**PDLIM1 PDZ and LIM domain protein 1 in Homo sapiens [O00151] (entries 1 to 299 of 1199)**

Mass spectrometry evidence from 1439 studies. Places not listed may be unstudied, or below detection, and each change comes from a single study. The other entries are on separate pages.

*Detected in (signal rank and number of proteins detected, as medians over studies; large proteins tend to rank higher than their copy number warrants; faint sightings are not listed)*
- HMy2.C1R cells  no. 32 of 7700 (1 study)
- SCC61 cells  no. 37 of 3300 (1 study)
- liver endothelial cells  no. 65 of 8400 (1 study)
- platelets  no. 46 of 3100 (7 studies, 32 to 120)
- cardiac endothelial cells  no. 83 of 8400 (1 study)
- HCT-15 cells  no. 84 of 5900 (2 studies, 29 to 140)
- SQ20B cells  no. 64 of 3200 (1 study)
- blood platelets  no. 51 of 1900 (3 studies, 34 to 54)
- HGEK-16 gingival keratinocytes (Homo sapiens with Aggregatibacter aphrophilus with Aggregatibacter actinomycetemcomitans)  no. 67 of 3300 (1 study)
- blood outgrowth endothelial cells  no. 110 of 8300 (1 study)
- SNU-423 cells  no. 100 of 6600 (1 study)
- HGEK-16 gingival keratinocytes (Homo sapiens with Aggregatibacter aphrophilus)  no. 72 of 3300 (1 study)
- JSQ-3 cells  no. 73 of 3300 (1 study)
- spleen  no. 73 of 3200 (1 study)
- HaCaT cells (Homo sapiens with Human alphaherpesvirus 1)  no. 98 of 5800 (1 study)
- trophectoderm stem cells  no. 73 of 3000 (1 study)
- HGEK-16 gingival keratinocytes  no. 74 of 3100 (1 study)
- bronchial epithelial cells (Homo sapiens with Severe acute respiratory syndrome-related coronavirus)  no. 100 of 5400 (1 study)
- bronchial epithelial cells (Homo sapiens with Severe acute respiratory syndrome coronavirus 2)  no. 100 of 5400 (1 study)
- NALM-6 cells  no. 130 of 8100 (1 study)
- SCaBER cells  no. 120 of 5400 (1 study)
- H226 cells  no. 91 of 3100 (1 study)
- VL-17A cells  no. 130 of 6100 (1 study)
- Hs 766T cells  no. 82 of 2400 (2 studies, 63 to 100)
- HGEK-16 gingival keratinocytes (Homo sapiens with Aggregatibacter actinomycetemcomitans)  no. 96 of 3300 (1 study)
- cholangiocytes  no. 150 of 7500 (1 study)
- transplanted colon organoids  no. 120 of 4700 (1 study)
- colon goblet cells  no. 160 of 6800 (1 study)
- SEM cells  no. 170 of 8100 (1 study)
- lung endothelial cells  no. 180 of 8500 (1 study)
- HBEC3-KT cells  no. 140 of 4600 (1 study)
- C1R cells  no. 98 of 2200 (1 study)
- dental pulp stem cells  no. 140 of 4400 (1 study)
- KURAMOCHI cells  no. 150 of 5100 (1 study)
- HMC3 cells  no. 190 of 8100 (2 studies, 140 to 240)
- HaCaT cells  no. 100 of 2300 (10 studies, middle half 78 to 140)
- inner foreskin  no. 53 of 580 (1 study)
- HPDE cells  no. 110 of 2500 (1 study)
- trophectoderm-like cells  no. 220 of 8600 (1 study)
- cardiac organoids  no. 170 of 5200 (2 studies, 120 to 220)
- TIG-3 cells  no. 190 of 6700 (1 study)
- outer foreskin  no. 58 of 600 (1 study)
- urothelial cells  no. 200 of 7500 (1 study)
- pancreatic cancer cell lines  no. 140 of 3500 (1 study)
- SNU-387 cells  no. 190 of 6300 (2 studies, 130 to 250)
- EGI-1 cells  no. 180 of 5800 (1 study)
- urothelial cells (Homo sapiens with BK polyomavirus)  no. 210 of 7500 (1 study)
- Hep3B2.1-7 cells  no. 200 of 6600 (1 study)
- cancer-associated fibroblasts  no. 200 of 6700 (2 studies, 37 to 370)
- coronary artery endothelial cells  no. 160 of 3900 (4 studies, 78 to 210)
- left ventricle  no. 180 of 5000 (5 studies, 99 to 270)
- brain endothelial cells  no. 240 of 8500 (1 study)
- trophoblast stem cells  no. 190 of 5200 (2 studies, 180 to 200)
- bronchial epithelial cells  no. 160 of 3700 (3 studies, 92 to 240)
- A1847 cells  no. 180 of 4400 (1 study)
- podocytes  no. 140 of 2700 (2 studies, 120 to 160)
- kidney endothelial cells  no. 250 of 8500 (1 study)
- leukocytes  no. 82 of 880 (1 study)
- colorectal adenoma  no. 200 of 5200 (2 studies, 180 to 220)
- liver metastasis  no. 240 of 7000 (1 study)
- A-498 cells  no. 210 of 5300 (2 studies, 110 to 310)
- ChiPS4 cells  no. 180 of 3900 (1 study)
- menstrual blood-derived mesenchymal stem cells  no. 100 of 1300 (1 study)
- HEK293A cells  no. 190 of 4400 (1 study)
- iPSC-derived endothelial cells  no. 240 of 6700 (1 study)
- HCA2 fibroblasts  no. 130 of 2000 (1 study)
- CFPAC-1 cells  no. 140 of 2200 (2 studies, 120 to 160)
- endothelial colony forming cells  no. 270 of 8300 (1 study)
- intestine  no. 150 of 2400 (2 studies, 56 to 240)
- RS4;11 cells  no. 230 of 5800 (1 study)
- N/TERT keratinocytes  no. 210 of 4700 (1 study)
- intestinal epithelial cell monolayers  no. 230 of 5500 (1 study)
- lentoid bodies  no. 290 of 8700 (1 study)
- iPSC-derived cardiomyocytes  no. 210 of 4600 (8 studies, middle half 170 to 640)
- pericytes (Homo sapiens with Human immunodeficiency virus 1 with Severe acute respiratory syndrome coronavirus 2)  no. 260 of 6500 (1 study)
- Hs68 cells  no. 110 of 1200 (1 study)
- alveolar type 2 epithelial cells  no. 160 of 2600 (1 study)
- JeKo-1 cells  no. 240 of 5500 (1 study)
- AsPC-1 cells  no. 210 of 4000 (3 studies, 180 to 260)
- PL45 cells  no. 160 of 2500 (1 study)
- Huh-7 Lunet cells  no. 170 of 2700 (1 study)
- dermal lymphatic endothelial cells  no. 230 of 4600 (1 study)
- SD-1 cells  no. 250 of 5700 (1 study)
- internal thoracic artery endothelial cells  no. 180 of 3000 (1 study)
- keratinocytes  no. 220 of 4100 (6 studies, 22 to 270)
- small intestine epithelium  no. 100 of 890 (1 study)
- HMEC-1 cells  no. 200 of 3300 (1 study)
- liver sinusoidal endothelial cells  no. 290 of 6800 (1 study)
- urothelial tumor cells  no. 210 of 3700 (1 study)
- A431/CCKBR cells  no. 210 of 3500 (1 study)
- pericytes (Homo sapiens with Severe acute respiratory syndrome coronavirus 2)  no. 280 of 6500 (1 study)
- NCI-H1650 cells  no. 200 of 3300 (1 study)
- jejunal mucosa  no. 280 of 6400 (1 study)
- DKFZ-BT40 cells  no. 270 of 5600 (1 study)
- PANC-1 and stellate cell co-culture  no. 170 of 2200 (1 study)
- ileum  no. 210 of 3500 (1 study)
- stem cell-derived islets  no. 250 of 4700 (1 study)
- urothelial tumoroids  no. 220 of 3800 (1 study)
- Panc 10.05 cells  no. 270 of 5500 (1 study)
- tumor pericytes  no. 280 of 5600 (1 study)
- honeycomb cyst airway  no. 220 of 3500 (1 study)
- BeWo b30 cells  no. 230 of 4000 (1 study)
- aortic endothelial cells  no. 290 of 6100 (2 studies, 110 to 470)
- oral squamous cell carcinoma  no. 250 of 4600 (1 study)
- NIH:OVCAR-3 cells  no. 260 of 4900 (1 study)
- gingival fibroblasts (Homo sapiens with Human alphaherpesvirus 1)  no. 270 of 5200 (1 study)
- ARPE-19 cells  no. 310 of 6600 (2 studies, 270 to 340)
- carotid atherosclerotic plaque  no. 210 of 3000 (2 studies, 190 to 220)
- PC-3 cells  no. 300 of 6400 (9 studies, middle half 210 to 480)
- MRC-5 cells (Homo sapiens with Simian adenovirus Y25 with Severe acute respiratory syndrome coronavirus 2)  no. 290 of 5900 (1 study)
- MEG-01 cells  no. 330 of 7300 (2 studies)
- colon mucosa  no. 230 of 3700 (4 studies, 160 to 280)
- epidermis of skin equivalent  no. 230 of 3700 (1 study)
- low-grade serous ovarian carcinoma cell lines  no. 280 of 5500 (1 study)
- air-liquid interface bronchial epithelial cultures (Homo sapiens with Rhinovirus C)  no. 170 of 1900 (1 study)
- carotid artery  no. 180 of 2200 (1 study)
- KM12 cells  no. 320 of 6700 (1 study)
- SCC-25 cells  no. 230 of 3300 (1 study)
- heart left ventricle  no. 220 of 3100 (5 studies, 180 to 510)
- AC16 cells (Homo sapiens with Severe acute respiratory syndrome coronavirus 2)  no. 260 of 4400 (1 study)
- LPS141 cells  no. 320 of 6600 (1 study)
- Panc-1 cells  no. 300 of 5600 (8 studies, middle half 210 to 380)
- intrahepatic cholangiocarcinoma cell lines  no. 210 of 2700 (1 study)
- hepatocyte-like cells  no. 230 of 3300 (1 study)
- Huh7 cells (Homo sapiens with Severe acute respiratory syndrome coronavirus 2)  no. 310 of 5900 (2 studies, 73 to 540)
- NCI-H660 cells  no. 390 of 9500 (1 study)
- infrarenal aorta  no. 200 of 2300 (1 study)
- thoracic aorta  no. 340 of 6800 (1 study)
- ileal surface epithelium  no. 130 of 1100 (1 study)
- aortic valve  no. 250 of 3800 (1 study)
- epithelium overlying fibroblastic foci  no. 210 of 2500 (1 study)
- gastric cancer cell lines  no. 360 of 7500 (1 study)
- CaOV3 cells  no. 290 of 5000 (1 study)
- ACH-3P cells  no. 210 of 2600 (1 study)
- MRC-5 cells  no. 240 of 3500 (3 studies, 180 to 320)
- enteroids  no. 330 of 6300 (1 study)
- endometrial stromal cells  no. 150 of 1300 (1 study)
- AC16 cells  no. 330 of 6500 (2 studies, 130 to 540)
- Capan-2 cells  no. 200 of 2400 (3 studies, 120 to 540)
- lung microvascular endothelial cells  no. 280 of 4600 (1 study)
- U-87 MG cells  no. 360 of 7400 (3 studies, 210 to 920)
- OECM-1 cells  no. 350 of 6700 (1 study)
- peripheral blood leukocytes  no. 270 of 4100 (1 study)
- B-ALL cells  no. 180 of 1800 (1 study)
- jejunal enterocytes  no. 340 of 6200 (1 study)
- A431 cells  no. 340 of 6200 (4 studies, 160 to 580)
- intestinal organoid monolayers (Homo sapiens with microbial community)  no. 350 of 6300 (1 study)
- iPSC-derived astrocytes (Homo sapiens with JC polyomavirus)  no. 380 of 7600 (1 study)
- head and neck squamous cell carcinoma tumor  no. 420 of 9200 (1 study)
- cytotrophoblast progenitor cells  no. 240 of 2900 (1 study)
- AGS cells  no. 320 of 5300 (3 studies, 210 to 480)
- glomeruli  no. 180 of 1600 (3 studies, 180 to 200)
- femoral artery  no. 280 of 3600 (1 study)
- LP-1 cells  no. 410 of 8100 (1 study)
- hCMEC/D3 cells  no. 340 of 5500 (2 studies, 160 to 520)
- mesangial cells  no. 380 of 6800 (1 study)
- hESC-derived organoids  no. 390 of 7200 (1 study)
- HEL cells  no. 340 of 5500 (1 study)
- tumor  no. 370 of 6200 (1 study)
- HepG2 cells  no. 360 of 5800 (21 studies, middle half 240 to 480)
- QBI-293 cells  no. 390 of 7000 (1 study)
- WI-38 cells  no. 230 of 2500 (1 study)
- ABC-1 cells  no. 270 of 3300 (1 study)
- nasal epithelium ALI culture  no. 310 of 4300 (1 study)
- HD-MB03 cells  no. 310 of 4300 (2 studies, 230 to 390)
- Caco-2 cells (Homo sapiens with Severe acute respiratory syndrome coronavirus 2)  no. 340 of 5100 (4 studies, 150 to 910)
- endothelial cells  no. 320 of 4300 (1 study)
- N/TERT-1 keratinocytes  no. 400 of 6900 (1 study)
- jejunal enteroids  no. 400 of 6700 (1 study)
- GAMG cells  no. 400 of 7000 (2 studies, 350 to 460)
- HEK293 Flp-In cells  no. 440 of 8400 (1 study)
- KGN cells  no. 310 of 4100 (3 studies, 190 to 380)
- BT40 cells  no. 330 of 4600 (1 study)
- tear fluid  no. 220 of 2100 (8 studies, middle half 180 to 270)
- HFFF-TERT fibroblasts (Homo sapiens with Vaccinia virus)  no. 410 of 6900 (2 studies, 360 to 460)
- OVCAR-8 cells  no. 380 of 6000 (3 studies, 350 to 630)
- interventricular septum  no. 360 of 5400 (1 study)
- nasal epithelium ALI culture (Homo sapiens with Severe acute respiratory syndrome coronavirus 2)  no. 320 of 4300 (1 study)
- myocardium  no. 260 of 2800 (1 study)
- left atrium  no. 360 of 5300 (1 study)
- MOLM-13 cells  no. 380 of 5800 (3 studies, 320 to 530)
- C-28/I2 cells  no. 310 of 3800 (1 study)
- induced hepatocytes  no. 380 of 5900 (1 study)
- small airway  no. 260 of 2600 (1 study)
- HFFF-TERT fibroblasts  no. 420 of 6900 (2 studies, 360 to 470)
- DAOY cells  no. 390 of 5900 (2 studies, 190 to 580)
- HEL92.1.7 cells  no. 390 of 5800 (1 study)
- SCC13 cells  no. 340 of 4400 (1 study)
- EOL-1 cells  no. 390 of 5900 (1 study)
- pancreatic tumor  no. 370 of 5100 (4 studies, 280 to 560)
- tear fluid and conjunctival cells  no. 170 of 1100 (1 study)
- MV4-11 cells  no. 410 of 6300 (6 studies, 240 to 620)
- HUVEC  no. 410 of 6000 (7 studies, 190 to 790)
- iPSC-derived myoblasts  no. 400 of 5700 (1 study)
- H441 cells  no. 460 of 7600 (3 studies, 440 to 1100)
- gingival crevicular fluid (Homo sapiens with microbial community)  no. 260 of 2500 (1 study)
- LX-2 cells  no. 450 of 7300 (2 studies, 260 to 650)
- B cells  no. 280 of 2900 (3 studies, 230 to 1800)
- bone marrow mesenchymal stromal cells  no. 370 of 4800 (2 studies, 260 to 480)
- dermal fibroblasts  no. 390 of 5300 (10 studies, middle half 200 to 640)
- right atrium  no. 390 of 5200 (2 studies, 350 to 430)
- choroid plexus organoids  no. 420 of 6300 (1 study)
- cardiac fibroblasts  no. 300 of 3200 (2 studies, 230 to 370)
- Huh7 cells  no. 440 of 6500 (14 studies, middle half 280 to 810)
- HFFF-TERT fibroblasts (Homo sapiens with human cytomegalovirus)  no. 410 of 5800 (1 study)
- synovial membrane  no. 450 of 7000 (1 study)
- pancreatic islets  no. 370 of 4700 (3 studies, 290 to 1500)
- thrombus  no. 260 of 2300 (1 study)
- colorectal tumor  no. 340 of 4000 (5 studies, 280 to 800)
- luminal progenitor cells  no. 420 of 5800 (1 study)
- SW1990 cells  no. 460 of 7000 (1 study)
- SNU-475 cells  no. 180 of 1000 (1 study)
- hTERT RPE-1 cells  no. 460 of 7100 (3 studies, 430 to 890)
- naive B cells  no. 320 of 3300 (2 studies, 310 to 320)
- heart  no. 270 of 2400 (6 studies, 51 to 480)
- lung  no. 300 of 3100 (11 studies, middle half 260 to 490)
- BJ-5ta cells  no. 440 of 6400 (1 study)
- embryo  no. 190 of 1200 (1 study)
- terminal ileum  no. 220 of 1500 (1 study)
- 786-O cells  no. 240 of 1900 (2 studies, 180 to 310)
- endometrium  no. 350 of 4000 (1 study)
- Patu-T cells  no. 300 of 2800 (1 study)
- esophagus  no. 330 of 3400 (5 studies, 220 to 800)
- iPSC-derived cardiomyocyte differentiation culture  no. 380 of 4400 (1 study)
- Huh1 cells  no. 440 of 5900 (2 studies, 200 to 680)
- NCH82 cells  no. 290 of 2600 (1 study)
- HPAF-II cells  no. 300 of 2700 (3 studies, 300 to 880)
- ocular surface  no. 230 of 1600 (1 study)
- epidermal keratinocytes  no. 320 of 2900 (3 studies, 110 to 760)
- meibomian gland carcinoma cells  no. 360 of 3800 (1 study)
- lymph node  no. 260 of 2000 (1 study)
- Huh7 cells (Homo sapiens with Poliovirus)  no. 250 of 1800 (1 study)
- lung adenocarcinoma cells  no. 500 of 7100 (2 studies, 430 to 570)
- T-REx-293 cells  no. 500 of 7100 (2 studies, 440 to 560)
- ECRF24 cells  no. 340 of 3300 (1 study)
- NCI-H2030 cells  no. 450 of 5600 (2 studies, 360 to 540)
- SK-N-SH cells (Homo sapiens with Severe acute respiratory syndrome coronavirus 2)  no. 410 of 4600 (1 study)
- fibroblasts (Homo sapiens with human cytomegalovirus)  no. 490 of 6600 (1 study)
- organotypic epidermis  no. 490 of 6700 (1 study)
- skin organoid epidermis  no. 510 of 7100 (1 study)
- Caco-2 cells  no. 400 of 4500 (7 studies, 150 to 1200)
- neuroblastoma cells  no. 170 of 800 (1 study)
- melanoma tumor  no. 320 of 2700 (1 study)
- OKF6/TERT1 cells  no. 390 of 4100 (1 study)
- duodenum  no. 220 of 1300 (2 studies, 92 to 350)
- OVCAR-3 cells  no. 520 of 7300 (3 studies, 140 to 3700)
- lymphoblastoid cells  no. 370 of 3600 (2 studies, 330 to 400)
- HFE cells  no. 250 of 1700 (1 study)
- IGROV1 cells  no. 440 of 5200 (1 study)
- NCI-H1975 cells  no. 460 of 5500 (2 studies, 420 to 500)
- A549 cells (Homo sapiens with Influenza B virus)  no. 450 of 5300 (1 study)
- KYSE-270 cells  no. 560 of 8300 (1 study)
- soleus muscle  no. 430 of 4700 (2 studies, 330 to 520)
- A549 cells  no. 490 of 6200 (33 studies, middle half 320 to 740)
- COR-L24 cells  no. 580 of 8500 (1 study)
- RCC4 cells  no. 500 of 6300 (1 study)
- dermal microvascular endothelial cells  no. 520 of 6700 (2 studies, 310 to 720)
- colon  no. 420 of 4300 (9 studies, middle half 390 to 530)
- peripheral blood mononuclear cells  no. 490 of 5900 (5 studies, 58 to 860)
- HFE145 cells  no. 310 of 2400 (1 study)
- colon organoids  no. 370 of 3300 (3 studies, 180 to 660)
- RPTEC/TERT1 cells  no. 380 of 3300 (2 studies, 350 to 410)
- A549-ACE2 cells (Homo sapiens with Severe acute respiratory syndrome-related coronavirus)  no. 490 of 5700 (1 study)
- SGBS preadipocytes  no. 340 of 2600 (1 study)
- distal colon  no. 260 of 1600 (1 study)
- OPM-2 cells  no. 590 of 8100 (1 study)
- lung tumor  no. 450 of 4700 (5 studies, 240 to 560)
- T24 cells  no. 360 of 3000 (3 studies, 340 to 520)
- HPAC cells  no. 320 of 2400 (3 studies, 140 to 380)
- leukemic stem/progenitor cells  no. 590 of 7800 (1 study)
- umbilical artery  no. 150 of 500 (1 study)
- urinary bladder  no. 370 of 3100 (2 studies, 310 to 420)
- lung airway cells  no. 260 of 1500 (1 study)
- endometrial organoids  no. 220 of 1100 (1 study)
- A375R cells  no. 500 of 5600 (1 study)
- HFF-1 cells  no. 460 of 4700 (4 studies, 390 to 670)
- pancreatic ductal adenocarcinoma cells  no. 260 of 1400 (1 study)
- thyroid gland  no. 420 of 4000 (3 studies, 400 to 460)
- proximal colon  no. 270 of 1600 (1 study)
- BEAS-2B cells  no. 340 of 2500 (3 studies, 270 to 470)
- Huh7 cells (Homo sapiens with Zika virus)  no. 290 of 1800 (1 study)
- Flp-In 293 cells  no. 600 of 7700 (1 study)
- OCI-AML2 cells  no. 500 of 5200 (2 studies)
- WPMY-1 cells  no. 380 of 3100 (1 study)
- MM.1S cells  no. 520 of 5600 (8 studies, middle half 430 to 980)
- glomerulus  no. 300 of 1800 (5 studies, 220 to 420)
- OE33 cells  no. 470 of 4600 (2 studies, 430 to 510)
- tumor interstitial fluid  no. 260 of 1400 (2 studies, 240 to 280)
- induced pluripotent stem cells  no. 590 of 7000 (20 studies, middle half 410 to 840)
- astrocytes (Homo sapiens with Severe acute respiratory syndrome coronavirus 2)  no. 530 of 5600 (1 study)
- H1975 cells  no. 390 of 3000 (1 study)
- UT-7 cells  no. 540 of 5900 (1 study)
- H292 cells  no. 290 of 1700 (1 study)
- brain microvascular endothelial cells  no. 500 of 4900 (5 studies, 360 to 520)
- mammary xenograft tumor (Homo sapiens with Mus musculus)  no. 650 of 8300 (1 study)
- ovarian tumor  no. 610 of 7300 (3 studies, 610 to 650)
- ACHN cells  no. 420 of 3400 (1 study)
- placental villi  no. 410 of 3200 (1 study)
- pericytes  no. 580 of 6500 (1 study)